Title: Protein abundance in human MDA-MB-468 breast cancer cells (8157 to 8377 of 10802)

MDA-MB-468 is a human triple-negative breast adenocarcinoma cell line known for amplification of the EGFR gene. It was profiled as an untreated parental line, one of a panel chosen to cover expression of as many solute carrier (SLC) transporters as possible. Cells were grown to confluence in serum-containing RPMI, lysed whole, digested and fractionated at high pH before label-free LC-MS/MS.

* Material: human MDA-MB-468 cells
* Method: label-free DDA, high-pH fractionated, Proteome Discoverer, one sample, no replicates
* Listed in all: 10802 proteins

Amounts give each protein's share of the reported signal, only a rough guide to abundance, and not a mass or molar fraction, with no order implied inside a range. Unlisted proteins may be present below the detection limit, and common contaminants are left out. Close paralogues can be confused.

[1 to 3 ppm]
* ABCC6, ATP-binding cassette sub-family C member 6
* ADAM22, Disintegrin and metalloproteinase domain-containing protein 22
* AFF1, AF4/FMR2 family member 1
* AGBL1, Cytosolic carboxypeptidase 4
* ALG12, Dol-P-Man:Man(7)GlcNAc(2)-PP-Dol alpha-1,6-mannosyltransferase
* AMT, Aminomethyltransferase, mitochondrial
* ANKRD16, Ankyrin repeat domain-containing protein 16
* ANO9, Anoctamin-9
* AS3MT, Arsenite methyltransferase
* ATG4D, Cysteine protease ATG4D
* ATP1A2, Sodium/potassium-transporting ATPase subunit alpha-2
* ATXN7, Ataxin-7
* AXIN1, Axin-1
* BBS2, BBSome complex member BBS2
* BCAT1, Branched-chain-amino-acid aminotransferase, cytosolic
* BCL11A, BCL11 transcription factor A
* BNIP2, BCL2/adenovirus E1B 19 kDa protein-interacting protein 2
* BTG3, Protein BTG3
* C6orf136, Uncharacterized protein C6orf136
* C8orf76, Uncharacterized protein C8orf76
* C9orf40, Uncharacterized protein C9orf40
* CAB39L, Calcium-binding protein 39-like
* CAPRIN2, Caprin-2
* CARMIL2, Capping protein, Arp2/3 and myosin-I linker protein 2
* CCDC61, Centrosomal protein CCDC61
* CDC26, Anaphase-promoting complex subunit CDC26
* CDIN1, CDAN1-interacting nuclease 1
* CDK17, Cyclin-dependent kinase 17
* CDKN1B, Cyclin-dependent kinase inhibitor 1B
* CDKN2D, Cyclin-dependent kinase 4 inhibitor D
* CDKN3, Cyclin-dependent kinase inhibitor 3
* CDR2, Cerebellar degeneration-related protein 2
* CENPO, Centromere protein O
* CENPX, Centromere protein X
* CEP63, Centrosomal protein of 63 kDa
* CEP68, Centrosomal protein of 68 kDa
* CEP95, Centrosomal protein of 95 kDa
* CGNL1, Cingulin-like protein 1
* CHST11, Carbohydrate sulfotransferase 11
* CHST12, Carbohydrate sulfotransferase 12
* CHTF8, Chromosome transmission fidelity protein 8 homolog
* CILK1, Serine/threonine-protein kinase ICK
* CNNM2, Metal transporter CNNM2
* CNTNAP1, Contactin-associated protein 1
* COL11A1, Collagen alpha-1(XI) chain
* CPQ, Carboxypeptidase Q
* CSAD, Cysteine sulfinic acid decarboxylase
* DCUN1D3, DCN1-like protein 3
* DGKQ, Diacylglycerol kinase theta
* DNLZ, DNL-type zinc finger protein
* DPH3, Diphthamide biosynthesis protein 3
* DUSP4, Dual specificity protein phosphatase 4
* EEIG2, EEIG family member 2
* EFEMP1, EGF-containing fibulin-like extracellular matrix protein 1
* EID2, EP300-interacting inhibitor of differentiation 2
* ENOX2, Ecto-NOX disulfide-thiol exchanger 2
* ENTPD5, Nucleoside diphosphate phosphatase ENTPD5
* EPDR1, Mammalian ependymin-related protein 1
* ERCC8, DNA excision repair protein ERCC-8
* ERO1B, ERO1-like protein beta
* ETAA1, Ewing's tumor-associated antigen 1
* EVA1A, Protein eva-1 homolog A
* FAM174B, Membrane protein FAM174B
* FAM53B, Protein FAM53B
* FAM83F, Protein FAM83F
* FANCL, E3 ubiquitin-protein ligase FANCL
* FBN2, Fibrillin-2
* FBXL2, F-box/LRR-repeat protein 2
* FKRP, Ribitol 5-phosphate transferase FKRP
* FMN1, Formin-1
* FZD2, Frizzled-2
* FZR1, Fizzy-related protein homolog
* GABPB2, GA-binding protein subunit beta-2
* GDPD3, Lysophospholipase D GDPD3
* GEMIN7, Gem-associated protein 7
* GFPT2, Glutamine--fructose-6-phosphate aminotransferase [isomerizing] 2
* GK5, Glycerol kinase 5
* GKAP1, G kinase-anchoring protein 1
* GNB5, Guanine nucleotide-binding protein subunit beta-5
* GPR39, G-protein coupled receptor 39
* GUCD1, Protein GUCD1
* HERPUD2, Homocysteine-responsive endoplasmic reticulum-resident ubiquitin-like domain member 2 protein
* HLA-DQB1, HLA class II histocompatibility antigen, DQ beta 1 chain
* HPN, Serine protease hepsin
* HPS4, BLOC-3 complex member HPS4
* HPSE, Heparanase
* HSD11B2, 11-beta-hydroxysteroid dehydrogenase type 2
* HSP90AB4P, Putative heat shock protein HSP 90-beta 4
* HYI, Putative hydroxypyruvate isomerase
* HYLS1, Centriolar and ciliogenesis-associated protein HYLS1
* IFT140, Intraflagellar transport protein 140 homolog
* IFT80, Intraflagellar transport protein 80 homolog
* IRF7, Interferon regulatory factor 7
* JAK2, Tyrosine-protein kinase JAK2
* KIF1A, Kinesin-like protein KIF1A
* KLHL13, Kelch-like protein 13
* KLK10, Kallikrein-10
* KLRG2, Killer cell lectin-like receptor subfamily G member 2
* KMO, Kynurenine 3-monooxygenase
* LAPTM4A, Lysosomal-associated transmembrane protein 4A
* LARGE1, Xylosyl- and glucuronyltransferase LARGE1
* LENG1, Leukocyte receptor cluster member 1
* LEPROTL1, Leptin receptor overlapping transcript-like 1
* LRP10, Low-density lipoprotein receptor-related protein 10
* LRP5, Low-density lipoprotein receptor-related protein 5
* MAOA, Amine oxidase [flavin-containing] A
* MAP2K5, Dual specificity mitogen-activated protein kinase kinase 5
* MAPKAPK5, MAP kinase-activated protein kinase 5
* MAPT, Microtubule-associated protein tau
* MARK4, MAP/microtubule affinity-regulating kinase 4
* MERTK, Tyrosine-protein kinase Mer
* METTL4, N(6)-adenine-specific methyltransferase METTL4
* MFSD14B, Hippocampus abundant transcript-like protein 1
* MGAM, Maltase-glucoamylase
* MORC4, MORC family CW-type zinc finger protein 4
* MPHOSPH9, M-phase phosphoprotein 9
* MRAS, Ras-related protein M-Ras
* MZF1, Myeloid zinc finger 1
* N4BP3, NEDD4-binding protein 3
* NFIL3, Nuclear factor interleukin-3-regulated protein
* NPDC1, Neural proliferation differentiation and control protein 1
* NPTX1, Neuronal pentraxin-1
* NUDT4, Diphosphoinositol polyphosphate phosphohydrolase 2
* NXT2, NTF2-related export protein 2
* ODAD4, Outer dynein arm-docking complex subunit 4
* ONECUT2, One cut domain family member 2
* ORMDL2, ORM1-like protein 2
* OSBPL7, Oxysterol-binding protein-related protein 7
* PANK1, Pantothenate kinase 1
* PAQR4, Progestin and adipoQ receptor family member 4
* PCED1B, PC-esterase domain-containing protein 1B
* PCGF1, Polycomb group RING finger protein 1
* PCOLCE, Procollagen C-endopeptidase enhancer 1
* PCYT1B, Choline-phosphate cytidylyltransferase B
* PELI1, E3 ubiquitin-protein ligase pellino homolog 1
* PER2, Period circadian protein homolog 2
* PGBD5, PiggyBac transposable element-derived protein 5
* PHKG1, Phosphorylase b kinase gamma catalytic chain, skeletal muscle/heart isoform
* PLAAT4, Phospholipase A and acyltransferase 4
* PLEKHB2, Pleckstrin homology domain-containing family B member 2
* PNMA1, Paraneoplastic antigen Ma1
* PODXL2, Podocalyxin-like protein 2
* POLM, DNA-directed DNA/RNA polymerase mu
* POLR3K, DNA-directed RNA polymerase III subunit RPC10
* POTEJ, POTE ankyrin domain family member J
* PPM1D, Protein phosphatase 1D
* PRNP, Major prion protein
* RAP2A, Ras-related protein Rap-2a
* RAPGEF2, Rap guanine nucleotide exchange factor 2
* RASD1, Dexamethasone-induced Ras-related protein 1
* RASSF2, Ras association domain-containing protein 2
* RBP2, Retinol-binding protein 2
* RNF11, RING finger protein 11
* RNF141, RING finger protein 141
* RNF7, RING-box protein 2
* RRM2B, Ribonucleoside-diphosphate reductase subunit M2 B
* SALL2, Sal-like protein 2
* SAT1, Diamine acetyltransferase 1
* SBNO2, Protein strawberry notch homolog 2
* SCLT1, Sodium channel and clathrin linker 1
* SCNN1A, Epithelial sodium channel subunit alpha
* SDHAF3, Succinate dehydrogenase assembly factor 3, mitochondrial
* SELENON, Selenoprotein N
* SERPINE2, Glia-derived nexin
* SESN1, Sestrin-1
* SH3RF2, E3 ubiquitin-protein ligase SH3RF2
* SIX1, Homeobox protein SIX1
* SLC25A37, Mitoferrin-1
* SLC30A6, Zinc transporter 6
* SLC35B3, Adenosine 3'-phospho 5'-phosphosulfate transporter 2
* SLC66A2, Solute carrier family 66 member 2
* SLCO3A1, Solute carrier organic anion transporter family member 3A1
* SMIM8, Small integral membrane protein 8
* SNAPC3, snRNA-activating protein complex subunit 3
* SNX25, Sorting nexin-25
* SPIN2B, Spindlin-2B
* SPNS1, Protein spinster homolog 1
* SPNS2, Sphingosine-1-phosphate transporter SPNS2
* SPSB3, SPRY domain-containing SOCS box protein 3
* SPTB, Spectrin beta chain, erythrocytic
* SRSF12, Serine/arginine-rich splicing factor 12
* SYBU, Syntabulin
* SYT12, Synaptotagmin-12
* TBC1D12, TBC1 domain family member 12
* TEC, Tyrosine-protein kinase Tec
* TECPR1, Tectonin beta-propeller repeat-containing protein 1
* TGFA, Protransforming growth factor alpha
* TLCD3A, TLC domain-containing protein 3A
* TMEM104, Transmembrane protein 104
* TMEM120B, Transmembrane protein 120B
* TMEM17, Transmembrane protein 17
* TNFAIP1, BTB/POZ domain-containing adapter for CUL3-mediated RhoA degradation protein 2
* TNFRSF1A, Tumor necrosis factor receptor superfamily member 1A
* TRDMT1, tRNA (cytosine(38)-C(5))-methyltransferase
* TRIM36, E3 ubiquitin-protein ligase TRIM36
* TRIM59, Tripartite motif-containing protein 59
* TSNARE1, t-SNARE domain-containing protein 1
* TUBA8, Tubulin alpha-8 chain
* TUSC1, Tumor suppressor candidate gene 1 protein
* UBL3, Ubiquitin-like protein 3
* UBTD2, Ubiquitin domain-containing protein 2
* UQCC4, Ubiquinol-cytochrome c reductase complex assembly factor 4
* USP38, Ubiquitin carboxyl-terminal hydrolase 38
* VAV3, Guanine nucleotide exchange factor VAV3
* VPS37C, Vacuolar protein sorting-associated protein 37C
* VWA5B2, von Willebrand factor A domain-containing protein 5B2
* WDR17, WD repeat-containing protein 17
* WDR53, WD repeat-containing protein 53
* WNK3, Serine/threonine-protein kinase WNK3
* WWC2, Protein WWC2
* ZBED5, Zinc finger BED domain-containing protein 5
* ZC3H3, Zinc finger CCCH domain-containing protein 3
* ZMAT5, Zinc finger matrin-type protein 5
* ZNF155, Zinc finger protein 155
* ZNF324, Zinc finger protein 324A
* ZNF35, Zinc finger protein 35
* ZNF445, Zinc finger protein 445
* ZNF550, Zinc finger protein 550
* ZNF713, Zinc finger protein 713
* ZNF776, Zinc finger protein 776
* ZNF888, Zinc finger protein 888